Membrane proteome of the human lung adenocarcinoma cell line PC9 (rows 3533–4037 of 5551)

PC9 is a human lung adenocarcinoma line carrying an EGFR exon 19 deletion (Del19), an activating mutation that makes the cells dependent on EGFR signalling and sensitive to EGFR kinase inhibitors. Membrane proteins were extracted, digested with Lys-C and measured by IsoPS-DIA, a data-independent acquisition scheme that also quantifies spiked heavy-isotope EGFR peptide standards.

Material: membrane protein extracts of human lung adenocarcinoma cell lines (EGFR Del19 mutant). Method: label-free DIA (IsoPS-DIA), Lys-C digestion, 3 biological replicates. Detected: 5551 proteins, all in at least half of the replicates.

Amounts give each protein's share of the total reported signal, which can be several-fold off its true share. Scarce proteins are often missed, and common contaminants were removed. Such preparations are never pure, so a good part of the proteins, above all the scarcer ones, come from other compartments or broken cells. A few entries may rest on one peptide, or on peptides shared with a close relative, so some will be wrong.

  PRKD3/PRKD1/PRKD2; 16 ppm, usual location: cytoplasm and membrane
  RAB30; 16 ppm, usual location: membrane and Golgi
  COPS2; 16 ppm, usual location: cytoplasm and nucleus
  RHOB; 16 ppm, usual location: late endosome membrane and cell membrane
  PRKCH; 16 ppm, usual location: cytoplasm
  PSME2; 16 ppm
  ARHGAP29; 16 ppm
  HEATR5A; 16 ppm
  PCK2; 16 ppm, usual location: mitochondrion
  TUBGCP2; 16 ppm, usual location: cytoplasm and cytoskeleton
  MRPL27; 16 ppm, usual location: mitochondrion
  SAFB; 16 ppm, usual location: nucleus
  DIABLO; 16 ppm, usual location: mitochondrion and cytoplasm
  S100A9; 16 ppm, usual location: secreted and cytoplasm
  CHMP5; 16 ppm, usual location: cytoplasm and cytosol
  SNAPIN; 16 ppm, usual location: membrane and cytoplasm
  CERS5; 16 ppm, usual location: endoplasmic reticulum
  MTX3; 16 ppm, usual location: mitochondrion
  SEMA7A; 16 ppm, usual location: cell membrane
  CDC23; 16 ppm
  GULP1; 16 ppm, usual location: cytoplasm
  NOP10; 16 ppm, usual location: nucleus and nucleolus
  ARHGAP12; 16 ppm
  SLC18B1; 16 ppm, usual location: cytoplasmic vesicle and secretory vesicle membrane
  ATF6; 16 ppm, usual location: endoplasmic reticulum and Golgi
  SETSIP/SET; 16 ppm, usual location: cytoplasm and nucleus
  CHORDC1; 16 ppm
  PIGX; 16 ppm, usual location: endoplasmic reticulum
  KIF2A; 16 ppm, usual location: cytoplasm and cytoskeleton
  FXYD5; 16 ppm, usual location: cell membrane and basolateral cell membrane
  GRAMD1B; 16 ppm, usual location: endoplasmic reticulum and cell membrane
  IDH3G; 16 ppm, usual location: mitochondrion
  EED; 16 ppm, usual location: nucleus and chromosome
  PFKM; 16 ppm, usual location: cytoplasm
  STRBP; 16 ppm, usual location: cytoplasm
  WBP11; 16 ppm, usual location: nucleus and cytoplasm
  BET1L; 16 ppm, usual location: Golgi
  SLC1A4; 16 ppm, usual location: membrane and melanosome
  STRADB; 16 ppm, usual location: nucleus and cytoplasm
  CCDC80; 16 ppm, usual location: secreted and extracellular space
  SLFN5; 16 ppm
  TMED8; 16 ppm
  TMEM263; 16 ppm, usual location: membrane
  MESD; 16 ppm, usual location: endoplasmic reticulum
  KCNK5; 16 ppm, usual location: membrane
  TRMT11; 16 ppm, usual location: cytoplasm
  ROCK2; 16 ppm, usual location: cytoplasm and cell membrane
  EPS15L1; 16 ppm, usual location: cell membrane and nucleus
  IFNAR1; 16 ppm, usual location: cell membrane and late endosome
  PSMB3; 16 ppm, usual location: cytoplasm and nucleus
  TMEM156; 16 ppm, usual location: membrane
  APOL3; 16 ppm, usual location: cytoplasm
  LMF1; 16 ppm, usual location: endoplasmic reticulum
  PIK3C3; 16 ppm, usual location: midbody and late endosome
  TXNIP; 16 ppm, usual location: cytoplasm and nucleus
  RCC2; 16 ppm, usual location: nucleus and nucleolus
  SUMO1; 16 ppm, usual location: nucleus and cytoplasm
  ARAP1; 16 ppm, usual location: cytoplasm and Golgi
  SDSL; 16 ppm
  ACE; 16 ppm, found in 2 of 3, usual location: cell membrane and cytoplasm
  CDIPT; 16 ppm, usual location: endoplasmic reticulum and cell membrane
  RNPS1; 16 ppm, usual location: nucleus and cytoplasm
  SARS1; 16 ppm, usual location: cytoplasm and nucleus
  CHMP4A; 16 ppm, usual location: cytoplasmic vesicle membrane and late endosome membrane
  ACTR1B; 16 ppm, usual location: cytoplasm and cytoskeleton
  SMAD3; 16 ppm, usual location: cytoplasm and nucleus
  KCNMA1; 16 ppm, usual location: cell membrane
  HJURP; 16 ppm, usual location: nucleus and nucleolus
  FAM83H; 16 ppm, usual location: cytoplasm and cytoskeleton
  PORCN; 16 ppm, usual location: endoplasmic reticulum
  IMP4; 15 ppm, usual location: nucleus and nucleolus
  ST6GALNAC2; 15 ppm, usual location: Golgi
  NECTIN1; 15 ppm, usual location: cell membrane and cell junction
  PDZD8; 15 ppm, usual location: endoplasmic reticulum
  LANCL2; 15 ppm, usual location: nucleus and cytoplasm
  FRAS1; 15 ppm, usual location: cell membrane
  MAGOH/MAGOHB; 15 ppm, usual location: nucleus and cytoplasm
  PIGM; 15 ppm, usual location: endoplasmic reticulum
  ABLIM1; 15 ppm, usual location: cytoplasm and cytoskeleton
  ZSWIM2; 15 ppm
  CALCOCO2; 15 ppm, usual location: cytoplasm and perinuclear region
  PICALM; 15 ppm, usual location: cell membrane and membrane
  RB1CC1; 15 ppm, usual location: nucleus and cytoplasm
  RSU1; 15 ppm
  PDCD10; 15 ppm, usual location: cytoplasm and Golgi
  DENND4C; 15 ppm, usual location: cytoplasmic vesicle membrane and cell membrane
  CHMP2B; 15 ppm, usual location: cytoplasm and cytosol
  LTA4H; 15 ppm, usual location: cytoplasm
  SMG1; 15 ppm, usual location: nucleus and cytoplasm
  APTX; 15 ppm, usual location: nucleus and nucleoplasm
  NPTXR; 15 ppm, usual location: membrane
  CUL3; 15 ppm, usual location: nucleus and Golgi
  ITGB8; 15 ppm, usual location: cell membrane
  TMEM242; 15 ppm, usual location: mitochondrion
  MTREX; 15 ppm, usual location: nucleus and nucleoplasm
  SLC27A1; 15 ppm, usual location: cell membrane and endomembrane system
  EXOG; 15 ppm, usual location: mitochondrion
  WIPI2; 15 ppm, usual location: preautophagosomal structure membrane
  BLMH; 15 ppm, usual location: cytoplasm and cytoplasmic granule
  TMEM250; 15 ppm, usual location: membrane and nucleus
  ESAM; 15 ppm, usual location: cell junction and adherens junction
  GMPPA; 15 ppm, usual location: cytoplasm
  EIF3K; 15 ppm, usual location: nucleus and cytoplasm
  CERK; 15 ppm, usual location: cytoplasm and cell membrane
  PARS2; 15 ppm, usual location: mitochondrion
  PHYKPL; 15 ppm, usual location: mitochondrion
  IGFBP3; 15 ppm, usual location: secreted and nucleus
  GLB1; 15 ppm, usual location: lysosome and cytoplasm
  RBM26; 15 ppm
  UTP14A; 15 ppm, usual location: nucleus and nucleolus
  CPNE5; 15 ppm, usual location: perikaryon and cell projection
  MR1; 15 ppm, usual location: cell membrane and endoplasmic reticulum
  DNAJC9; 15 ppm, usual location: nucleus and cytoplasm
  EIF2B1; 15 ppm, usual location: cytoplasm and cytosol
  CGAS; 15 ppm, usual location: nucleus and chromosome
  GOLGA3; 15 ppm, usual location: cytoplasm and Golgi
  FUT3/FUT5; 15 ppm, usual location: Golgi
  GM2A; 15 ppm, usual location: lysosome
  TGFB2; 15 ppm, usual location: secreted and extracellular space
  PLSCR3; 15 ppm, usual location: mitochondrion and nucleus
  GCSH; 15 ppm, usual location: mitochondrion
  SEC14L2; 15 ppm, usual location: cytoplasm and nucleus
  PRMT5; 15 ppm, usual location: cytoplasm and nucleus
  SSB; 15 ppm, usual location: nucleus
  APOBEC3C; 15 ppm, usual location: nucleus and cytoplasm
  KAT7; 15 ppm, usual location: nucleus and chromosome
  NRM; 15 ppm, usual location: nucleus
  FOXK1; 15 ppm, usual location: nucleus and cytoplasm
  DOCK11; 15 ppm
  CMC1; 15 ppm, usual location: mitochondrion
  MTG2; 15 ppm, usual location: mitochondrion
  TDRD9; 15 ppm, usual location: cytoplasm and nucleus
  FNBP1; 15 ppm, usual location: cytoplasm and cytoskeleton
  CDC27; 15 ppm, usual location: nucleus and cytoplasm
  COMMD4; 15 ppm, usual location: cytoplasm and nucleus
  NELFCD; 15 ppm, usual location: nucleus
  TMEM94; 15 ppm, usual location: endoplasmic reticulum
  AGAP3; 15 ppm, usual location: cytoplasm
  PALM2AKAP2; 15 ppm, usual location: apical cell membrane
  SIL1; 15 ppm, usual location: endoplasmic reticulum
  LIFR; 15 ppm, usual location: cell membrane and secreted
  ACO1; 15 ppm, usual location: cytoplasm and cytosol
  TRMT5; 15 ppm, usual location: mitochondrion and nucleus
  SCFD2; 15 ppm
  THRAP3; 15 ppm, usual location: nucleus and nucleoplasm
  SCAMP5; 15 ppm, usual location: cell membrane and Golgi
  ANTXR2; 15 ppm, usual location: cell membrane and endoplasmic reticulum
  ZDHHC18; 15 ppm, usual location: Golgi
  GSK3A; 15 ppm
  KIF22; 15 ppm, usual location: nucleus and cytoplasm
  FABP5; 15 ppm, usual location: cytoplasm and nucleus
  SDAD1; 15 ppm, usual location: nucleus and nucleolus
  TRAPPC8; 15 ppm, usual location: Golgi
  STEAP4; 15 ppm, usual location: cell membrane and Golgi
  STRIP2; 15 ppm, usual location: cytoplasm
  NOL10; 15 ppm, usual location: nucleus and nucleolus
  BCAR1; 15 ppm, usual location: cell junction and focal adhesion
  GOPC; 15 ppm, usual location: cytoplasm and Golgi
  CTSC; 15 ppm, usual location: lysosome
  RIDA; 15 ppm, usual location: cytoplasm and nucleus
  HERC2; 15 ppm, usual location: cytoplasm and cytoskeleton
  PHKB; 15 ppm, usual location: cell membrane
  ADRM1; 15 ppm, usual location: cytoplasm and nucleus
  IFI16; 14 ppm, usual location: nucleus and cytoplasm
  TMEM185B; 14 ppm, usual location: membrane
  OTUB1; 14 ppm, usual location: cytoplasm
  CREB3L2; 14 ppm, usual location: endoplasmic reticulum and nucleus
  SF1; 14 ppm, usual location: nucleus
  FIBP; 14 ppm, usual location: nucleus and endomembrane system
  ZBTB8OS; 14 ppm
  NDUFS8; 14 ppm, usual location: mitochondrion
  MIOS; 14 ppm, usual location: lysosome
  POTEKP; 14 ppm, usual location: cytoplasm and cytoskeleton
  WRNIP1; 14 ppm, usual location: nucleus and cytoplasm
  UPK3BL1/UPK3BL2; 14 ppm, usual location: membrane
  KIFBP; 14 ppm, usual location: cytoplasm and cytoskeleton
  CD99; 14 ppm, usual location: membrane
  SMARCA4; 14 ppm, usual location: nucleus
  ERC1; 14 ppm, usual location: cytoplasm and cytoskeleton
  MPZL3; 14 ppm, usual location: membrane
  THOC7; 14 ppm, usual location: cytoplasm and nucleus
  PLEKHF2; 14 ppm, usual location: early endosome membrane and endoplasmic reticulum
  PIK3C2A; 14 ppm, usual location: cell membrane and cytoplasmic vesicle
  GPHN; 14 ppm, usual location: postsynaptic cell membrane and cell membrane
  DPY30; 14 ppm, usual location: nucleus and Golgi
  MYCBP2; 14 ppm, usual location: nucleus and cell projection
  OSBPL11; 14 ppm, usual location: late endosome membrane and Golgi
  AP1AR; 14 ppm, usual location: Golgi and late endosome
  USP20; 14 ppm, usual location: cytoplasm and endoplasmic reticulum
  CENPF; 14 ppm, usual location: cytoplasm and perinuclear region
  FERMT2; 14 ppm, usual location: cytoplasm and cell cortex
  NGDN; 14 ppm, usual location: nucleus and nucleolus
  GLUL; 14 ppm, usual location: cytoplasm and cytosol
  NIPSNAP1; 14 ppm, usual location: mitochondrion
  KLC2; 14 ppm, usual location: cytoplasm and cytoskeleton
  LRP8; 14 ppm, usual location: cell membrane and secreted
  TMPRSS11E; 14 ppm, usual location: cell membrane and secreted
  GALNT14; 14 ppm, usual location: Golgi
  DIAPH3; 14 ppm, usual location: cytoplasm and nucleus
  WASHC5; 14 ppm, usual location: cytoplasm and cytosol
  H1-1; 14 ppm, usual location: nucleus and chromosome
  QRICH1; 14 ppm, usual location: nucleus and cytoplasm
  HVCN1; 14 ppm, usual location: cell membrane and apical cell membrane
  TIAL1; 14 ppm, usual location: nucleus and cytoplasm
  SPECC1L; 14 ppm, usual location: cytoplasm and cytoskeleton
  UCHL5; 14 ppm, usual location: cytoplasm and nucleus
  WDR11; 14 ppm, usual location: cytoplasm and cytoskeleton
  ALOX5; 14 ppm, usual location: cytoplasm and nucleus
  MPV17; 14 ppm, usual location: mitochondrion
  PIR; 14 ppm, usual location: nucleus and cytoplasm
  NEK7; 14 ppm, usual location: nucleus and cytoplasm
  MYCBP; 14 ppm, usual location: cytoplasm and nucleus
  CLUH; 14 ppm, usual location: cytoplasm and cytoplasmic granule
  MED12; 14 ppm, usual location: nucleus
  SRSF9; 14 ppm, usual location: nucleus
  UTP4; 14 ppm, usual location: nucleus and nucleolus
  PLRG1; 14 ppm, usual location: nucleus
  DISP1; 14 ppm, usual location: membrane
  FERMT1; 14 ppm, usual location: cytoplasm and cytoskeleton
  CSGALNACT1; 14 ppm, usual location: Golgi
  PPP1R7; 14 ppm, usual location: nucleus
  SMARCB1; 14 ppm, usual location: nucleus
  SH3GL1/SH3GL2; 14 ppm, usual location: cytoplasm and early endosome membrane
  GPX4; 14 ppm, usual location: mitochondrion and cytoplasm
  SLC35G2; 14 ppm, usual location: cell membrane and cytoplasmic vesicle
  SLC39A14; 14 ppm, usual location: cell membrane and apical cell membrane
  HNRNPH2; 14 ppm, usual location: nucleus and nucleoplasm
  CMBL; 14 ppm, usual location: cytoplasm and cytosol
  SLC39A11; 14 ppm, usual location: cell membrane and nucleus
  MT-ATP8; 14 ppm, usual location: mitochondrion
  GORASP2; 14 ppm, usual location: Golgi and endoplasmic reticulum
  ARFGAP1; 14 ppm, usual location: cytoplasm and Golgi
  CEP89; 14 ppm, usual location: cytoplasm and cytosol
  AGFG1; 14 ppm, usual location: nucleus and cytoplasmic vesicle
  CNNM2; 14 ppm, usual location: cell membrane
  ST3GAL6; 14 ppm, usual location: Golgi
  COQ5; 14 ppm, usual location: mitochondrion
  CLASP2; 14 ppm, usual location: cytoplasm and cytoskeleton
  GPD1L; 14 ppm, usual location: cytoplasm
  HMGB3; 14 ppm, usual location: nucleus and chromosome
  WDR44; 14 ppm, usual location: cytoplasm and cytosol
  RTCA; 14 ppm, usual location: nucleus and nucleoplasm
  ARFGEF2; 14 ppm, usual location: cytoplasm and membrane
  SNX2; 14 ppm, usual location: early endosome membrane and cell projection
  CTSA; 14 ppm, usual location: lysosome
  TSPAN4; 14 ppm, usual location: cell membrane
  UBTF; 14 ppm, usual location: nucleus and nucleolus
  SLC25A44; 14 ppm, usual location: mitochondrion
  SUGT1; 14 ppm, usual location: cytoplasm and nucleus
  CNOT10; 14 ppm, usual location: cytoplasm and nucleus
  PLXNB3; 14 ppm, usual location: cell membrane
  XYLT2; 14 ppm, usual location: Golgi and secreted
  DHX37; 14 ppm, usual location: nucleus and nucleolus
  PRKAA1; 14 ppm, usual location: cytoplasm and nucleus
  PALM; 14 ppm, usual location: cell membrane and cell projection
  AFG2B; 14 ppm, usual location: cytoplasm and cytoskeleton
  POC5; 14 ppm, usual location: cytoplasm and cytoskeleton
  VPS16; 14 ppm, usual location: late endosome membrane and lysosome
  MAD1L1; 14 ppm, usual location: nucleus and chromosome
  MRPL40; 14 ppm, usual location: mitochondrion
  TTC19; 14 ppm, usual location: mitochondrion
  RAVER1; 14 ppm, usual location: nucleus and cytoplasm
  NRBP1; 14 ppm, usual location: cytoplasm and cell cortex
  VPS11; 14 ppm, usual location: endosome and late endosome membrane
  CYP1B1; 14 ppm, usual location: endoplasmic reticulum and microsome membrane
  ADAMTS12; 14 ppm, usual location: secreted and extracellular space
  MRPS18C; 14 ppm, usual location: mitochondrion
  TPD52L2; 14 ppm
  ZNF638; 14 ppm, usual location: nucleus
  RPL37; 14 ppm, usual location: cytoplasm
  TAF15; 14 ppm, usual location: nucleus and cytoplasm
  ST3GAL5; 14 ppm, usual location: Golgi
  NDST2; 14 ppm, usual location: Golgi
  JTB; 14 ppm, usual location: membrane and mitochondrion
  TARBP1; 13 ppm
  UPK2; 13 ppm, usual location: cell membrane
  NARS2; 13 ppm, usual location: mitochondrion
  GTF3C3; 13 ppm, usual location: nucleus
  TP53; 13 ppm, usual location: cytoplasm and nucleus
  RPLP1; 13 ppm
  RRN3; 13 ppm, usual location: nucleus and nucleolus
  PSPC1; 13 ppm, usual location: nucleus and nucleolus
  ARSD; 13 ppm, usual location: lysosome
  UBE4B; 13 ppm, usual location: cytoplasm and nucleus
  CFL2; 13 ppm, usual location: nucleus and cytoplasm
  AIDA; 13 ppm
  SLC46A3; 13 ppm, usual location: lysosome
  CLDN3; 13 ppm, usual location: cell junction and tight junction
  MAPKAP1; 13 ppm, usual location: cell membrane and endoplasmic reticulum
  AK3; 13 ppm, usual location: mitochondrion
  CSF1; 13 ppm, usual location: cell membrane and secreted
  P2RX4; 13 ppm, usual location: cell membrane and lysosome
  MPDZ; 13 ppm, usual location: cell membrane and apical cell membrane
  MINPP1; 13 ppm, usual location: endoplasmic reticulum and secreted
  PPM1G; 13 ppm, usual location: cytoplasm and membrane
  SURF1; 13 ppm, usual location: mitochondrion
  HIBCH; 13 ppm, usual location: mitochondrion
  PSMD4; 13 ppm
  PAPSS2; 13 ppm
  ABHD18/MGAT5B; 13 ppm, usual location: secreted
  MAP2K2; 13 ppm, usual location: cytoplasm and membrane
  STBD1; 13 ppm, usual location: preautophagosomal structure membrane and endoplasmic reticulum
  PAG1; 13 ppm, usual location: cell membrane
  BAZ1A; 13 ppm, usual location: nucleus
  TRUB2; 13 ppm, usual location: mitochondrion
  DTNB; 13 ppm, usual location: cytoplasm and postsynaptic density
  CNTNAP3; 13 ppm, usual location: cell membrane and secreted
  SLC22A4; 13 ppm, usual location: apical cell membrane and basal cell membrane
  MGAT2; 13 ppm, usual location: Golgi
  PSME4; 13 ppm, usual location: cytoplasm and cytosol
  LAD1; 13 ppm, usual location: secreted and extracellular space
  EPHA1; 13 ppm, usual location: cell membrane
  ATXN2L; 13 ppm, usual location: membrane and cytoplasm
  LRRC47; 13 ppm
  SPPL2B; 13 ppm, usual location: cell membrane and Golgi
  CALD1; 13 ppm, usual location: cytoplasm and cytoskeleton
  NUP88; 13 ppm, usual location: nucleus and nuclear pore complex
  EPS15; 13 ppm, usual location: cytoplasm and cell membrane
  LCP1; 13 ppm, usual location: cytoplasm and cytoskeleton
  IL7R; 13 ppm, usual location: cell membrane and secreted
  PEX19; 13 ppm, usual location: cytoplasm and peroxisome
  PTPN3; 13 ppm, usual location: cell membrane and cytoplasm
  MAP3K20; 13 ppm, usual location: cytoplasm and nucleus
  FAM83A; 13 ppm, usual location: cytoplasm
  TFPI; 13 ppm, usual location: secreted and microsome membrane
  TAX1BP3; 13 ppm, usual location: cytoplasm and nucleus
  PURA; 13 ppm, usual location: nucleus
  LAS1L; 13 ppm, usual location: nucleus and nucleolus
  PDLIM1; 13 ppm, usual location: cytoplasm and cytoskeleton
  MED23; 13 ppm, usual location: nucleus
  IPO9; 13 ppm, usual location: cytoplasm and nucleus
  NDUFS6; 13 ppm, usual location: mitochondrion
  BTBD9; 13 ppm
  LSM2; 13 ppm, usual location: nucleus
  PLPP1; 13 ppm, usual location: cell membrane and apical cell membrane
  EVI2B; 13 ppm, usual location: membrane
  ASCC3; 13 ppm, usual location: nucleus and cytoplasm
  CHMP4C/CHMP4B; 13 ppm, usual location: cytoplasm and cytosol
  HLA-DMA; 13 ppm, usual location: late endosome membrane and lysosome
  TMEM106A; 13 ppm, usual location: cell membrane
  NDUFS5; 13 ppm, usual location: mitochondrion
  BAG3; 13 ppm, usual location: nucleus and cytoplasm
  ACVR1; 13 ppm, usual location: membrane
  OSGEP; 13 ppm, usual location: cytoplasm and nucleus
  ITPR1; 13 ppm, usual location: endoplasmic reticulum and cytoplasmic vesicle
  ZMIZ2; 13 ppm, usual location: nucleus
  NOL11; 13 ppm, usual location: nucleus and nucleolus
  SIPA1L1; 13 ppm, usual location: cytoplasm and cytoskeleton
  LSM14A; 13 ppm, usual location: cytoplasm and p-body
  IGF2BP1; 13 ppm, usual location: nucleus and cytoplasm
  LARP4B; 13 ppm, usual location: cytoplasm and cytosol
  MYH2; 13 ppm, usual location: cytoplasm and myofibril
  PIGBOS1; 13 ppm, usual location: mitochondrion
  DVL3; 13 ppm, usual location: cytoplasm
  SESTD1; 13 ppm
  ARGLU1; 13 ppm, usual location: nucleus and chromosome
  COPS3; 13 ppm, usual location: cytoplasm and nucleus
  STXBP1; 13 ppm, usual location: cytoplasm and cytosol
  MAT2B; 13 ppm
  PRMT3; 13 ppm, usual location: cytoplasm and cytosol
  ACSM3; 13 ppm, found in 2 of 3, usual location: mitochondrion
  FTSJ3; 13 ppm, usual location: nucleus and nucleolus
  PLAT; 13 ppm, usual location: secreted and extracellular space
  PEBP1; 13 ppm, usual location: cytoplasm
  BCAM; 13 ppm, usual location: cell membrane
  GK; 13 ppm, usual location: mitochondrion and nucleus
  PTPN23; 13 ppm, usual location: nucleus and cytoplasm
  ROBO1; 13 ppm, usual location: cell membrane and cell projection
  HSPBP1; 13 ppm
  ACSS3; 13 ppm, usual location: mitochondrion
  DPF2; 13 ppm, usual location: nucleus and cytoplasm
  ORMDL2; 13 ppm, usual location: endoplasmic reticulum
  ATPSCKMT; 13 ppm, usual location: mitochondrion
  RASA1; 13 ppm, usual location: cytoplasm
  GGT7; 13 ppm, usual location: membrane
  CFB; 13 ppm, usual location: secreted and cell surface
  ZDHHC14; 13 ppm, usual location: endoplasmic reticulum and Golgi
  THG1L; 13 ppm, usual location: cytoplasm and mitochondrion
  GTF3C4; 13 ppm, usual location: nucleus
  RBM34; 13 ppm, usual location: nucleus and nucleolus
  GCC1; 13 ppm, usual location: cytoplasm and Golgi
  NADSYN1; 12 ppm
  IQGAP2; 12 ppm
  PPME1; 12 ppm
  DEPDC1B; 12 ppm
  MAD2L1; 12 ppm, usual location: nucleus and chromosome
  COG1; 12 ppm, usual location: Golgi
  VPS35L; 12 ppm, usual location: membrane and endosome
  ACTR1A; 12 ppm, usual location: cytoplasm and cytoskeleton
  FLCN; 12 ppm, usual location: lysosome and cytoplasm
  OGFR; 12 ppm, usual location: cytoplasm and nucleus
  TAP1; 12 ppm, usual location: endoplasmic reticulum
  BLVRA; 12 ppm, usual location: cytoplasm and cytosol
  MAOB; 12 ppm, usual location: mitochondrion
  NUBPL; 12 ppm, usual location: mitochondrion
  NUP54; 12 ppm, usual location: nucleus and nuclear pore complex
  LRRC49; 12 ppm, usual location: cytoplasm and cytoskeleton
  ZFYVE21; 12 ppm, usual location: cell junction and focal adhesion
  FGFBP1; 12 ppm, usual location: secreted and extracellular space
  EXTL2; 12 ppm, usual location: endoplasmic reticulum and secreted
  TACO1; 12 ppm, usual location: mitochondrion
  ENDOG; 12 ppm, usual location: mitochondrion
  STS; 12 ppm, usual location: cytoplasmic vesicle and secretory vesicle
  POFUT1; 12 ppm, usual location: endoplasmic reticulum
  FUCA1; 12 ppm, usual location: lysosome
  BRD9; 12 ppm, usual location: nucleus
  SULT1A3/SULT1A4; 12 ppm, usual location: cytoplasm
  FMNL1; 12 ppm, usual location: cytoplasm and cell membrane
  NCAPH; 12 ppm, usual location: nucleus and cytoplasm
  NTM; 12 ppm, found in 2 of 3, usual location: cell membrane
  GNPTAB; 12 ppm, usual location: Golgi
  UPF2; 12 ppm, usual location: cytoplasm and perinuclear region
  WDR45B; 12 ppm, usual location: preautophagosomal structure and lysosome
  FIGNL1; 12 ppm, usual location: nucleus and cytoplasm
  PMVK; 12 ppm, usual location: cytoplasm and cytosol
  STK11IP; 12 ppm, usual location: cytoplasm
  HDDC2; 12 ppm, found in 2 of 3
  PCM1; 12 ppm, usual location: cytoplasm and cytoskeleton
  CKB; 12 ppm, found in 2 of 3, usual location: cytoplasm and cytosol
  HDHD5; 12 ppm
  SNX9; 12 ppm, usual location: cytoplasmic vesicle membrane and cell membrane
  GPS1; 12 ppm, usual location: cytoplasm and nucleus
  NABP2; 12 ppm, usual location: nucleus
  PIK3CA; 12 ppm
  NUDT16L1; 12 ppm, usual location: nucleus
  TAFAZZIN; 12 ppm, usual location: mitochondrion and cytoplasm
  FHIP2A; 12 ppm
  METAP2; 12 ppm, usual location: cytoplasm
  AATF; 12 ppm, usual location: nucleus and nucleolus
  NSFL1C; 12 ppm, usual location: nucleus and Golgi
  SEC24A; 12 ppm, usual location: cytoplasmic vesicle and copii-coated vesicle membrane
  SEC24B; 12 ppm, usual location: cytoplasmic vesicle and copii-coated vesicle membrane
  USP43; 12 ppm
  PRKCQ; 12 ppm, usual location: cytoplasm and cell membrane
  PIGL; 12 ppm, usual location: endoplasmic reticulum
  OXNAD1; 12 ppm
  RASA2; 12 ppm, usual location: cytoplasm and perinuclear region
  SNX7; 12 ppm, usual location: early endosome membrane
  WASF2; 12 ppm, usual location: cytoplasm and cytoskeleton
  CHCHD6; 12 ppm, usual location: mitochondrion
  MARK1; 12 ppm, usual location: cell membrane and cytoplasm
  CRNKL1; 12 ppm, usual location: nucleus
  ARHGAP23; 12 ppm
  POP7; 12 ppm, usual location: nucleus and nucleolus
  SLC5A10; 12 ppm, usual location: apical cell membrane
  SLCO3A1; 12 ppm, usual location: basolateral cell membrane and apical cell membrane
  ZC3H13; 12 ppm, usual location: nucleus and nucleoplasm
  SNX1; 12 ppm, usual location: endosome membrane and Golgi
  HAGH; 12 ppm, usual location: mitochondrion and cytoplasm
  TRAPPC9; 12 ppm, usual location: Golgi and endoplasmic reticulum
  PGAP6; 12 ppm, usual location: cell membrane and lysosome
  ESRP1; 12 ppm, usual location: nucleus
  COQ10B; 12 ppm, usual location: mitochondrion
  SHANK2; 12 ppm, usual location: apical cell membrane and cytoplasm
  UBQLN4; 12 ppm, usual location: nucleus and cytoplasm
  XPO4; 12 ppm, usual location: cytoplasm and nucleus
  EPN1; 12 ppm, usual location: cytoplasm and cell membrane
  SNRPB2; 12 ppm, usual location: nucleus
  COPS5; 12 ppm, usual location: cytoplasm and cytosol
  FAM234B; 12 ppm, usual location: membrane and Golgi
  TUBB2A/TUBB2B; 12 ppm, usual location: cytoplasm and cytoskeleton
  STRN; 12 ppm, usual location: cytoplasm and membrane
  CHMP2A; 12 ppm, usual location: late endosome membrane and nucleus
  SART1; 12 ppm, usual location: nucleus
  MAPK3; 12 ppm, usual location: cytoplasm and nucleus
  DIAPH2; 12 ppm, usual location: cytoplasm and cytosol
  LRP12; 12 ppm, usual location: membrane and coated pit
  EIF3M; 12 ppm, usual location: cytoplasm
  CCDC137; 12 ppm, usual location: chromosome
  SMIM19; 12 ppm, usual location: membrane
  ARHGAP35; 12 ppm, usual location: cytoplasm and cytoskeleton
  OBSL1; 12 ppm, usual location: cytoplasm and cytoskeleton
  RHBDL2; 12 ppm, usual location: cell membrane
  MAPK1; 12 ppm, usual location: cytoplasm and cytoskeleton
  EIF2B2; 12 ppm, usual location: cytoplasm and cytosol
  PMS2P11; 12 ppm
  XRCC1; 12 ppm, usual location: nucleus and chromosome
  B3GALNT1; 12 ppm, usual location: Golgi
  RALGAPB; 12 ppm
  FAM216A; 12 ppm
  EIF1AY/EIF1AX; 12 ppm, usual location: cytoplasm
  DHX29; 12 ppm, usual location: cytoplasm
  BICDL2; 12 ppm
  HNRNPDL; 12 ppm, usual location: nucleus and cytoplasm
  MARS2; 12 ppm, usual location: mitochondrion
  DNAH2; 12 ppm, found in 2 of 3, usual location: cytoplasm and cytoskeleton
  SH3BGRL3; 12 ppm, usual location: cytoplasm and cytosol
  COG7; 12 ppm, usual location: Golgi
  CSTF3; 12 ppm, usual location: nucleus
  MYRF; 12 ppm, usual location: endoplasmic reticulum and nucleus
  MTHFS; 12 ppm, usual location: cytoplasm
  SETD3; 12 ppm, usual location: cytoplasm and nucleus
  HEG1; 12 ppm, usual location: cell membrane and cell junction
  UBA3; 12 ppm
  MISP; 12 ppm, usual location: cell junction and focal adhesion
  IGFBP7; 12 ppm, usual location: secreted
  CSF2RA; 12 ppm, usual location: cell membrane and secreted
  PMM2; 12 ppm, usual location: cytoplasm
  CNTRL; 12 ppm, usual location: cytoplasm and cytoskeleton
  FMC1; 12 ppm, usual location: mitochondrion
  ZDHHC2; 11 ppm, usual location: postsynaptic density and postsynaptic recycling endosome membrane
  ASS1; 11 ppm, usual location: cytoplasm and cytosol
  JAK2; 11 ppm, usual location: endomembrane system and cytoplasm
  OS9; 11 ppm, usual location: endoplasmic reticulum
  CMPK1; 11 ppm, usual location: nucleus and cytoplasm